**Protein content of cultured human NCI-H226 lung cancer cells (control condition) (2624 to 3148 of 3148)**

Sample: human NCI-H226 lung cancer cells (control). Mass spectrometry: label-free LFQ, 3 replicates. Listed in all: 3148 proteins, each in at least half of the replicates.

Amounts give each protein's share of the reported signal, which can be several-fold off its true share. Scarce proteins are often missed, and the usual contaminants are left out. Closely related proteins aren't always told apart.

2624. SKIC8 [14 ppm]
2625. NMD3 [14 ppm]
2626. AGK [14 ppm]
2627. DDX54 [14 ppm]
2628. MRPL44 [14 ppm]
2629. PPP2R5D [14 ppm]
2630. PALS1 [14 ppm]
2631. NDUFB7 [14 ppm]
2632. CARD11 [14 ppm]
2633. PIK3C2A [14 ppm]
2634. UBLCP1 [14 ppm, seen in 2 of 3]
2635. TMEM59 [14 ppm]
2636. ANKRD17 [14 ppm]
2637. TP53RK [14 ppm]
2638. MRPL38 [14 ppm]
2639. CERT1 [14 ppm]
2640. DDX24 [13 ppm]
2641. FAM98B [13 ppm]
2642. MAD2L1 [13 ppm]
2643. CTIF [13 ppm]
2644. ENSA [13 ppm]
2645. RAC2 [13 ppm, seen in 2 of 3]
2646. CARS2 [13 ppm]
2647. PPP4R1 [13 ppm, seen in 2 of 3]
2648. MICOS13 [13 ppm, seen in 2 of 3]
2649. ERGIC3 [13 ppm]
2650. HINT2 [13 ppm]
2651. NUP50 [13 ppm]
2652. RABL6 [13 ppm]
2653. MRPS11 [13 ppm]
2654. ZNF638 [13 ppm]
2655. MOSPD2 [13 ppm]
2656. SMN1 [13 ppm]
2657. RAPH1 [13 ppm]
2658. ATP6AP2 [13 ppm]
2659. NDUFS5 [13 ppm]
2660. ZNF330 [13 ppm]
2661. BCL10 [13 ppm]
2662. DPF2 [13 ppm]
2663. EXOSC10 [13 ppm]
2664. AJUBA [13 ppm, seen in 2 of 3]
2665. TRNT1 [13 ppm]
2666. GET4 [13 ppm]
2667. PPP2R5E [13 ppm, seen in 2 of 3]
2668. XRCC1 [13 ppm]
2669. CAMSAP2 [13 ppm]
2670. RIPK1 [13 ppm]
2671. WTAP [13 ppm]
2672. SMARCC1 [13 ppm]
2673. BCCIP [13 ppm]
2674. HOOK3 [13 ppm]
2675. MAPK8 [13 ppm, seen in 2 of 3]
2676. NUP35 [13 ppm]
2677. MRPS2 [13 ppm]
2678. PPP2CB [13 ppm]
2679. RAB8B [13 ppm]
2680. DDX10 [12 ppm]
2681. PPP1R8 [12 ppm]
2682. CMTR1 [12 ppm]
2683. CBL [12 ppm]
2684. NUBP1 [12 ppm]
2685. ZNF428 [12 ppm]
2686. NOL7 [12 ppm, seen in 2 of 3]
2687. RP2 [12 ppm]
2688. ZFP91 [12 ppm]
2689. MRPL46 [12 ppm]
2690. UBE2E2/UBE2E3 [12 ppm, seen in 2 of 3]
2691. TTLL12 [12 ppm, seen in 2 of 3]
2692. NECTIN2 [12 ppm]
2693. POLE3 [12 ppm, seen in 2 of 3]
2694. ARL8B [12 ppm, seen in 2 of 3]
2695. MRPL14 [12 ppm]
2696. PCYT2 [12 ppm]
2697. PARD3 [12 ppm]
2698. SORBS3 [12 ppm, seen in 2 of 3]
2699. MRPS16 [12 ppm]
2700. SLC7A1 [12 ppm]
2701. CD46 [12 ppm]
2702. HACD2 [12 ppm]
2703. VPS45 [12 ppm]
2704. PSMG2 [12 ppm]
2705. NUMB [12 ppm]
2706. ARGLU1 [12 ppm]
2707. HSPBP1 [12 ppm]
2708. MRPL39 [12 ppm]
2709. RRP8 [12 ppm, seen in 2 of 3]
2710. BPNT1 [12 ppm]
2711. INPPL1 [12 ppm, seen in 2 of 3]
2712. CASK [12 ppm]
2713. CDKN2C [12 ppm]
2714. EMC8 [12 ppm]
2715. MRPS34 [12 ppm, seen in 2 of 3]
2716. OCRL [12 ppm]
2717. CUL5 [12 ppm]
2718. CD2BP2 [12 ppm]
2719. RABEP2 [12 ppm]
2720. PDCL3 [12 ppm]
2721. TRAM2 [11 ppm]
2722. ABHD16A [11 ppm, seen in 2 of 3]
2723. RBM22 [11 ppm]
2724. TGOLN2 [11 ppm]
2725. MRPL24 [11 ppm]
2726. BIRC6 [11 ppm]
2727. SUPT4H1 [11 ppm]
2728. WDR12 [11 ppm, seen in 2 of 3]
2729. NOTCH2 [11 ppm, seen in 2 of 3]
2730. MRPL58 [11 ppm, seen in 2 of 3]
2731. RRM2B [11 ppm]
2732. ITCH [11 ppm]
2733. DCXR [11 ppm]
2734. GAS6 [11 ppm]
2735. AGFG2 [11 ppm]
2736. ACTR1B [11 ppm]
2737. AKAP13 [11 ppm]
2738. DAP [11 ppm, seen in 2 of 3]
2739. MYCBP [11 ppm]
2740. CWC27 [11 ppm, seen in 2 of 3]
2741. TAX1BP1 [11 ppm]
2742. MPHOSPH10 [11 ppm]
2743. RPS6KA1 [11 ppm, seen in 2 of 3]
2744. H2AX [11 ppm]
2745. UPP1 [11 ppm, seen in 2 of 3]
2746. NR3C1 [11 ppm]
2747. TPRKB [11 ppm]
2748. OSBPL8 [11 ppm, seen in 2 of 3]
2749. ARID1A [11 ppm]
2750. KIFBP [11 ppm]
2751. YTHDC1 [11 ppm, seen in 2 of 3]
2752. NOM1 [11 ppm]
2753. TMEM41B [11 ppm, seen in 2 of 3]
2754. CDC73 [11 ppm]
2755. ERI1 [11 ppm]
2756. NT5C [11 ppm]
2757. PATL1 [11 ppm, seen in 2 of 3]
2758. RAD21 [11 ppm, seen in 2 of 3]
2759. MRPL50 [11 ppm, seen in 2 of 3]
2760. TIA1 [11 ppm]
2761. EXOC5 [11 ppm]
2762. EIF4G3 [11 ppm, seen in 2 of 3]
2763. RAB3B [11 ppm]
2764. FAHD1 [11 ppm, seen in 2 of 3]
2765. BAZ1B [11 ppm]
2766. NDUFB4 [11 ppm, seen in 2 of 3]
2767. GIPC1 [11 ppm]
2768. EIF2D [11 ppm]
2769. ACSL1 [11 ppm]
2770. SRGAP1 [11 ppm]
2771. STK4 [11 ppm]
2772. SRPK1 [11 ppm]
2773. NIT1 [11 ppm, seen in 2 of 3]
2774. PPAN [11 ppm, seen in 2 of 3]
2775. EXOC2 [10 ppm]
2776. SYMPK [10 ppm]
2777. TNFRSF12A [10 ppm, seen in 2 of 3]
2778. SLC4A2 [10 ppm, seen in 2 of 3]
2779. ACBD5 [10 ppm]
2780. RAB11FIP5 [10 ppm]
2781. NDUFA7 [10 ppm]
2782. SNAP23 [10 ppm]
2783. MRGPRF [10 ppm, seen in 2 of 3]
2784. BAD [10 ppm, seen in 2 of 3]
2785. QRICH1 [10 ppm]
2786. FHIP2A [10 ppm]
2787. CBX1 [10 ppm, seen in 2 of 3]
2788. PRAF2 [10 ppm, seen in 2 of 3]
2789. MAP3K7 [10 ppm]
2790. RPL26L1 [10 ppm, seen in 2 of 3]
2791. DIMT1 [10 ppm]
2792. BABAM2 [10 ppm]
2793. EXOC7 [10 ppm, seen in 2 of 3]
2794. EMC3 [10 ppm, seen in 2 of 3]
2795. RDH13 [10 ppm]
2796. AKR1C3 [9.9 ppm]
2797. ENO2 [9.9 ppm]
2798. CNOT9 [9.8 ppm, seen in 2 of 3]
2799. CLPP [9.8 ppm, seen in 2 of 3]
2800. COMMD1 [9.8 ppm]
2801. CCDC22 [9.8 ppm, seen in 2 of 3]
2802. SERF2 [9.8 ppm]
2803. HIF1AN [9.8 ppm, seen in 2 of 3]
2804. PPIL4 [9.8 ppm]
2805. USP11 [9.7 ppm, seen in 2 of 3]
2806. SUPT6H [9.7 ppm, seen in 2 of 3]
2807. ACTR10 [9.7 ppm, seen in 2 of 3]
2808. PYCR3 [9.7 ppm]
2809. ZFAND6 [9.7 ppm]
2810. NCAPG [9.6 ppm, seen in 2 of 3]
2811. OSTF1 [9.6 ppm]
2812. PPIC [9.6 ppm]
2813. SLC11A2 [9.6 ppm]
2814. OGT [9.6 ppm]
2815. EARS2 [9.5 ppm, seen in 2 of 3]
2816. PIH1D1 [9.5 ppm, seen in 2 of 3]
2817. FIS1 [9.5 ppm]
2818. ITGA2 [9.5 ppm]
2819. NDUFC2-KCTD14/NDUFC2 [9.5 ppm]
2820. NOP14 [9.5 ppm]
2821. BRD4 [9.5 ppm, seen in 2 of 3]
2822. VPS25 [9.5 ppm, seen in 2 of 3]
2823. DNASE2 [9.4 ppm, seen in 2 of 3]
2824. CNTNAP1 [9.4 ppm]
2825. LUC7L [9.4 ppm, seen in 2 of 3]
2826. CIP2A [9.4 ppm]
2827. TBC1D13 [9.4 ppm]
2828. CDC123 [9.4 ppm]
2829. ACP2 [9.3 ppm]
2830. GIT2 [9.3 ppm, seen in 2 of 3]
2831. NPEPL1 [9.2 ppm]
2832. MRPL19 [9.2 ppm, seen in 2 of 3]
2833. CEBPB [9.2 ppm]
2834. EI24 [9.2 ppm]
2835. PDCD4 [9.2 ppm, seen in 2 of 3]
2836. LRCH4 [9.2 ppm]
2837. ITM2B [9.2 ppm, seen in 2 of 3]
2838. MRPS33 [9.1 ppm]
2839. LAMP2 [9.1 ppm, seen in 2 of 3]
2840. SRPK2 [9.1 ppm]
2841. ARMC10 [9.1 ppm]
2842. YIPF6 [9 ppm]
2843. RRAGC/RRAGD [9 ppm]
2844. ORMDL1/ORMDL2 [8.9 ppm]
2845. ASH2L [8.9 ppm, seen in 2 of 3]
2846. OSBPL9 [8.9 ppm, seen in 2 of 3]
2847. MRPL2 [8.9 ppm, seen in 2 of 3]
2848. METTL1 [8.9 ppm, seen in 2 of 3]
2849. DCPS [8.8 ppm]
2850. NFYC [8.8 ppm]
2851. MRPL28 [8.8 ppm, seen in 2 of 3]
2852. RASAL2 [8.8 ppm]
2853. POLR1G [8.8 ppm]
2854. KDM3B [8.7 ppm]
2855. CCL20 [8.7 ppm]
2856. ELP2 [8.7 ppm, seen in 2 of 3]
2857. EIF2B2 [8.7 ppm, seen in 2 of 3]
2858. GCA [8.7 ppm]
2859. PNO1 [8.7 ppm]
2860. ITGB5 [8.7 ppm, seen in 2 of 3]
2861. PPP1R2/PPP1R2B [8.7 ppm, seen in 2 of 3]
2862. TBCEL [8.6 ppm]
2863. TRIOBP [8.6 ppm, seen in 2 of 3]
2864. VKORC1L1 [8.6 ppm, seen in 2 of 3]
2865. ODR4 [8.6 ppm]
2866. CCDC25 [8.6 ppm]
2867. GADD45GIP1 [8.6 ppm, seen in 2 of 3]
2868. MNAT1 [8.5 ppm, seen in 2 of 3]
2869. UBE3A [8.5 ppm]
2870. CDC16 [8.5 ppm]
2871. NPPB [8.5 ppm, seen in 2 of 3]
2872. NUDCD3 [8.5 ppm]
2873. CKS1B [8.4 ppm, seen in 2 of 3]
2874. MRPL41 [8.4 ppm]
2875. MORF4L1 [8.4 ppm]
2876. RIN1 [8.4 ppm]
2877. LSM8 [8.4 ppm, seen in 2 of 3]
2878. PRPF38A [8.4 ppm]
2879. GCC2 [8.4 ppm]
2880. ITGAV [8.4 ppm]
2881. MRPS31 [8.4 ppm, seen in 2 of 3]
2882. THEM6 [8.4 ppm]
2883. TBC1D5 [8.3 ppm]
2884. SPAG7 [8.3 ppm]
2885. ZNF598 [8.3 ppm]
2886. SSH3 [8.3 ppm, seen in 2 of 3]
2887. SMG9 [8.3 ppm, seen in 2 of 3]
2888. ALDOC [8.2 ppm, seen in 2 of 3]
2889. PIP4K2B [8.2 ppm, seen in 2 of 3]
2890. RSF1 [8.2 ppm]
2891. PHF6 [8.2 ppm, seen in 2 of 3]
2892. ECE1 [8.2 ppm]
2893. SARS2 [8.2 ppm, seen in 2 of 3]
2894. SP110 [8.1 ppm]
2895. REPS1 [8.1 ppm, seen in 2 of 3]
2896. NDC1 [8.1 ppm, seen in 2 of 3]
2897. RSL24D1 [8.1 ppm, seen in 2 of 3]
2898. SEL1L [8 ppm, seen in 2 of 3]
2899. MT-CO1 [8 ppm, seen in 2 of 3]
2900. RNF213 [8 ppm]
2901. MED15 [8 ppm]
2902. SIRPA/SIRPB1 [8 ppm]
2903. RAMAC [8 ppm, seen in 2 of 3]
2904. SMAD4 [7.9 ppm, seen in 2 of 3]
2905. PTPN2 [7.9 ppm]
2906. WDR18 [7.9 ppm, seen in 2 of 3]
2907. WASHC4 [7.9 ppm, seen in 2 of 3]
2908. NUDT19 [7.8 ppm, seen in 2 of 3]
2909. CYFIP2 [7.8 ppm]
2910. NUP85 [7.8 ppm, seen in 2 of 3]
2911. EMG1 [7.8 ppm, seen in 2 of 3]
2912. MCAM [7.8 ppm, seen in 2 of 3]
2913. MEPCE [7.8 ppm, seen in 2 of 3]
2914. ALDH2 [7.7 ppm, seen in 2 of 3]
2915. MRPS28 [7.7 ppm, seen in 2 of 3]
2916. SUPV3L1 [7.7 ppm, seen in 2 of 3]
2917. EIF1AD [7.7 ppm]
2918. ZC3H11A/ZC3H11B [7.6 ppm]
2919. HPCAL1/HPCA/NCALD [7.6 ppm]
2920. POLD2 [7.6 ppm, seen in 2 of 3]
2921. CPT2 [7.6 ppm, seen in 2 of 3]
2922. TMEM11 [7.6 ppm]
2923. DAPK1 [7.6 ppm, seen in 2 of 3]
2924. PIK3C3 [7.5 ppm]
2925. PPIH [7.5 ppm]
2926. UNC93B1 [7.5 ppm]
2927. COMMD9 [7.5 ppm, seen in 2 of 3]
2928. VWA8 [7.5 ppm, seen in 2 of 3]
2929. SMAD2 [7.5 ppm]
2930. ADGRL2 [7.4 ppm]
2931. EXOSC6 [7.4 ppm, seen in 2 of 3]
2932. BABAM1 [7.4 ppm, seen in 2 of 3]
2933. YARS2 [7.3 ppm, seen in 2 of 3]
2934. NBN [7.3 ppm, seen in 2 of 3]
2935. ELMOD2 [7.3 ppm, seen in 2 of 3]
2936. FUCA2 [7.3 ppm]
2937. SLC4A1AP [7.3 ppm]
2938. ADNP [7.3 ppm, seen in 2 of 3]
2939. PCK2 [7.3 ppm, seen in 2 of 3]
2940. THOC2 [7.3 ppm]
2941. POLR2J/POLR2J3/POLR2J2 [7.2 ppm, seen in 2 of 3]
2942. WASL [7.2 ppm, seen in 2 of 3]
2943. RBM27 [7.2 ppm, seen in 2 of 3]
2944. IVNS1ABP [7.2 ppm]
2945. RBMS3 [7.1 ppm, seen in 2 of 3]
2946. FYTTD1 [7.1 ppm]
2947. IAH1 [7 ppm]
2948. CHRAC1 [7 ppm]
2949. S100A13 [7 ppm, seen in 2 of 3]
2950. YIF1B [7 ppm, seen in 2 of 3]
2951. NDUFA12 [7 ppm]
2952. YIPF3 [6.9 ppm]
2953. COL8A1 [6.9 ppm]
2954. NMT2 [6.9 ppm, seen in 2 of 3]
2955. NUP58 [6.8 ppm, seen in 2 of 3]
2956. NOP9 [6.8 ppm]
2957. OVCA2 [6.8 ppm, seen in 2 of 3]
2958. CRELD2 [6.8 ppm]
2959. LAMB2 [6.8 ppm]
2960. TMA16 [6.8 ppm, seen in 2 of 3]
2961. MTCH1 [6.8 ppm]
2962. OSMR [6.8 ppm, seen in 2 of 3]
2963. CHCHD1 [6.8 ppm, seen in 2 of 3]
2964. ARHGEF26 [6.8 ppm]
2965. MRPL10 [6.8 ppm]
2966. PPP1R12C [6.8 ppm]
2967. PIGK [6.7 ppm, seen in 2 of 3]
2968. BCL2L1 [6.7 ppm, seen in 2 of 3]
2969. PANK4 [6.7 ppm]
2970. ROMO1 [6.7 ppm, seen in 2 of 3]
2971. GOLPH3 [6.6 ppm, seen in 2 of 3]
2972. COMMD2 [6.6 ppm, seen in 2 of 3]
2973. PPP4R3A/PPP4R3B [6.6 ppm]
2974. H6PD [6.5 ppm, seen in 2 of 3]
2975. POM121C/POM121 [6.5 ppm, seen in 2 of 3]
2976. MOCS2 [6.5 ppm, seen in 2 of 3]
2977. RELB [6.5 ppm, seen in 2 of 3]
2978. PDHX [6.5 ppm, seen in 2 of 3]
2979. ISG20 [6.5 ppm, seen in 2 of 3]
2980. ZC3H18 [6.5 ppm, seen in 2 of 3]
2981. APPL1 [6.5 ppm, seen in 2 of 3]
2982. PPCS [6.5 ppm, seen in 2 of 3]
2983. RBBP5 [6.5 ppm, seen in 2 of 3]
2984. UBE4A [6.4 ppm, seen in 2 of 3]
2985. PSME4 [6.4 ppm, seen in 2 of 3]
2986. MTX1 [6.4 ppm, seen in 2 of 3]
2987. POLR2L [6.4 ppm, seen in 2 of 3]
2988. BMP2K [6.4 ppm, seen in 2 of 3]
2989. PALLD [6.4 ppm, seen in 2 of 3]
2990. PCM1 [6.3 ppm]
2991. PTP4A2 [6.3 ppm, seen in 2 of 3]
2992. TP53BP1 [6.3 ppm, seen in 2 of 3]
2993. CBS [6.3 ppm]
2994. PIGT [6.3 ppm, seen in 2 of 3]
2995. PKD2 [6.3 ppm]
2996. RAF1/BRAF/ARAF [6.2 ppm]
2997. STARD3NL [6.2 ppm, seen in 2 of 3]
2998. MARCKSL1 [6.2 ppm, seen in 2 of 3]
2999. POLDIP3 [6.2 ppm, seen in 2 of 3]
3000. PEX3 [6.2 ppm, seen in 2 of 3]
3001. UBE2C [6.2 ppm, seen in 2 of 3]
3002. NFIB [6.2 ppm, seen in 2 of 3]
3003. ATP2B4 [6.1 ppm, seen in 2 of 3]
3004. POLD1 [6.1 ppm, seen in 2 of 3]
3005. KIF1B [6.1 ppm]
3006. YTHDF1 [6 ppm, seen in 2 of 3]
3007. C4B/C4A [6 ppm, seen in 2 of 3]
3008. DECR2 [6 ppm, seen in 2 of 3]
3009. TAB2 [6 ppm]
3010. UBQLN4 [6 ppm, seen in 2 of 3]
3011. QNG1 [5.9 ppm, seen in 2 of 3]
3012. CLN6 [5.9 ppm, seen in 2 of 3]
3013. CCN2 [5.9 ppm]
3014. TMEM41A [5.9 ppm, seen in 2 of 3]
3015. SP1 [5.9 ppm]
3016. NIF3L1 [5.9 ppm, seen in 2 of 3]
3017. AKAP8L [5.9 ppm, seen in 2 of 3]
3018. VPS36 [5.9 ppm, seen in 2 of 3]
3019. CTBP2 [5.9 ppm, seen in 2 of 3]
3020. LRRC1 [5.9 ppm, seen in 2 of 3]
3021. NUDT9 [5.8 ppm, seen in 2 of 3]
3022. PSMG1 [5.8 ppm, seen in 2 of 3]
3023. DCAF13 [5.8 ppm, seen in 2 of 3]
3024. NEDD4L [5.8 ppm, seen in 2 of 3]
3025. MAP3K20 [5.7 ppm, seen in 2 of 3]
3026. NDUFA6 [5.7 ppm, seen in 2 of 3]
3027. APBB2 [5.7 ppm]
3028. RFC5 [5.6 ppm, seen in 2 of 3]
3029. WDR26 [5.6 ppm, seen in 2 of 3]
3030. CADM4 [5.6 ppm, seen in 2 of 3]
3031. NOL10 [5.6 ppm, seen in 2 of 3]
3032. STXBP1 [5.6 ppm, seen in 2 of 3]
3033. ELP1 [5.6 ppm, seen in 2 of 3]
3034. SFT2D2 [5.6 ppm, seen in 2 of 3]
3035. GPAA1 [5.6 ppm, seen in 2 of 3]
3036. YAF2 [5.6 ppm, seen in 2 of 3]
3037. RNF7 [5.5 ppm, seen in 2 of 3]
3038. SKP2 [5.5 ppm, seen in 2 of 3]
3039. GOLGA7/GOLGA7B [5.5 ppm, seen in 2 of 3]
3040. PDGFRB [5.5 ppm]
3041. CARMIL1 [5.5 ppm, seen in 2 of 3]
3042. DAXX [5.4 ppm, seen in 2 of 3]
3043. AAGAB [5.4 ppm, seen in 2 of 3]
3044. Q6ZSR9 – Uncharacterized protein FLJ45252 [5.4 ppm, seen in 2 of 3]
3045. NFS1 [5.4 ppm, seen in 2 of 3]
3046. PKN1 [5.4 ppm, seen in 2 of 3]
3047. BNIP1 [5.4 ppm, seen in 2 of 3]
3048. CEBPZ [5.4 ppm, seen in 2 of 3]
3049. LYRM7 [5.4 ppm, seen in 2 of 3]
3050. SNAPIN [5.3 ppm, seen in 2 of 3]
3051. NOL11 [5.3 ppm, seen in 2 of 3]
3052. HTRA2 [5.3 ppm, seen in 2 of 3]
3053. PRC1 [5.3 ppm, seen in 2 of 3]
3054. ZNF787 [5.2 ppm, seen in 2 of 3]
3055. NAA35 [5.2 ppm]
3056. MBLAC2 [5.2 ppm]
3057. FNTB [5.2 ppm, seen in 2 of 3]
3058. BCL9L [5.1 ppm]
3059. CDC42EP2 [5.1 ppm, seen in 2 of 3]
3060. PDCD2L [5.1 ppm, seen in 2 of 3]
3061. BAIAP2L1 [5.1 ppm, seen in 2 of 3]
3062. PLPP3 [5.1 ppm, seen in 2 of 3]
3063. SLAIN2 [5 ppm]
3064. GGH [5 ppm, seen in 2 of 3]
3065. TMEM120A/TMEM120B [5 ppm, seen in 2 of 3]
3066. SARM1 [5 ppm, seen in 2 of 3]
3067. TLN2 [5 ppm]
3068. ERMP1 [4.9 ppm, seen in 2 of 3]
3069. RFC1 [4.9 ppm]
3070. ISCA1 [4.9 ppm, seen in 2 of 3]
3071. NGLY1 [4.9 ppm, seen in 2 of 3]
3072. CDK5 [4.9 ppm, seen in 2 of 3]
3073. RDH14 [4.9 ppm]
3074. CHMP7 [4.9 ppm, seen in 2 of 3]
3075. CDK11A/CDK11B [4.8 ppm, seen in 2 of 3]
3076. DNAJB14 [4.8 ppm]
3077. LPCAT2 [4.8 ppm, seen in 2 of 3]
3078. CEMIP2 [4.8 ppm, seen in 2 of 3]
3079. MARK2 [4.8 ppm, seen in 2 of 3]
3080. OTULIN [4.8 ppm, seen in 2 of 3]
3081. DCUN1D5 [4.8 ppm, seen in 2 of 3]
3082. STIM1 [4.7 ppm]
3083. RHBDF2 [4.7 ppm, seen in 2 of 3]
3084. LSG1 [4.7 ppm, seen in 2 of 3]
3085. APOBEC3C [4.7 ppm, seen in 2 of 3]
3086. PITPNA [4.7 ppm, seen in 2 of 3]
3087. MED29 [4.6 ppm, seen in 2 of 3]
3088. EXOSC2 [4.6 ppm, seen in 2 of 3]
3089. TIMM29 [4.5 ppm, seen in 2 of 3]
3090. ATRX [4.5 ppm, seen in 2 of 3]
3091. TBC1D9B [4.4 ppm, seen in 2 of 3]
3092. PJA2 [4.4 ppm, seen in 2 of 3]
3093. PANX1 [4.4 ppm, seen in 2 of 3]
3094. CDK9 [4.4 ppm, seen in 2 of 3]
3095. KLC2 [4.3 ppm, seen in 2 of 3]
3096. DRAP1 [4.3 ppm]
3097. CLASP2 [4.3 ppm, seen in 2 of 3]
3098. FILIP1L [4.3 ppm, seen in 2 of 3]
3099. PEX11B [4.2 ppm, seen in 2 of 3]
3100. SENP3 [4.2 ppm]
3101. ANKHD1 [4.2 ppm, seen in 2 of 3]
3102. ADAM15 [4.2 ppm, seen in 2 of 3]
3103. KIF2C [4.1 ppm]
3104. CHD2 [4.1 ppm, seen in 2 of 3]
3105. SIPA1L1 [4.1 ppm, seen in 2 of 3]
3106. PAPSS1 [4.1 ppm, seen in 2 of 3]
3107. TBC1D2B [4.1 ppm, seen in 2 of 3]
3108. MAP7D3 [4.1 ppm, seen in 2 of 3]
3109. CERS5 [4 ppm, seen in 2 of 3]
3110. CLCN7 [4 ppm, seen in 2 of 3]
3111. PPHLN1 [4 ppm, seen in 2 of 3]
3112. DPP8 [3.9 ppm, seen in 2 of 3]
3113. NFXL1 [3.9 ppm, seen in 2 of 3]
3114. HMCES [3.9 ppm, seen in 2 of 3]
3115. LRRC41 [3.8 ppm, seen in 2 of 3]
3116. FLYWCH2 [3.8 ppm, seen in 2 of 3]
3117. ETV6 [3.8 ppm, seen in 2 of 3]
3118. COX7A2L [3.7 ppm, seen in 2 of 3]
3119. IPO11 [3.7 ppm, seen in 2 of 3]
3120. MAPT [3.7 ppm, seen in 2 of 3]
3121. VCPIP1 [3.7 ppm, seen in 2 of 3]
3122. PRRC2B [3.7 ppm, seen in 2 of 3]
3123. POLR2M [3.7 ppm, seen in 2 of 3]
3124. CNPY3 [3.6 ppm]
3125. JUN/JUND [3.6 ppm, seen in 2 of 3]
3126. SMAP1 [3.5 ppm, seen in 2 of 3]
3127. AXL [3.5 ppm, seen in 2 of 3]
3128. DIDO1 [3.4 ppm, seen in 2 of 3]
3129. RFC3 [3.4 ppm, seen in 2 of 3]
3130. LPCAT1 [3.4 ppm, seen in 2 of 3]
3131. NIPBL [3.4 ppm, seen in 2 of 3]
3132. MRPL49 [3.3 ppm, seen in 2 of 3]
3133. WWC2 [3.1 ppm, seen in 2 of 3]
3134. CHMP6 [3.1 ppm, seen in 2 of 3]
3135. TRIM33 [3.1 ppm, seen in 2 of 3]
3136. CWC22 [3 ppm, seen in 2 of 3]
3137. NCOA4 [2.9 ppm, seen in 2 of 3]
3138. NR2C2AP [2.9 ppm, seen in 2 of 3]
3139. RTN1 [2.9 ppm, seen in 2 of 3]
3140. PHLDA3 [2.8 ppm, seen in 2 of 3]
3141. NF1 [2.8 ppm, seen in 2 of 3]
3142. SMARCA1 [2.8 ppm, seen in 2 of 3]
3143. PIP4K2A [2.6 ppm, seen in 2 of 3]
3144. MED18 [2.1 ppm, seen in 2 of 3]
3145. RABGAP1 [2.1 ppm, seen in 2 of 3]
3146. SYNC [2 ppm, seen in 2 of 3]
3147. ZFP36L1 [2 ppm, seen in 2 of 3]
3148. GABPB1 [2 ppm, seen in 2 of 3]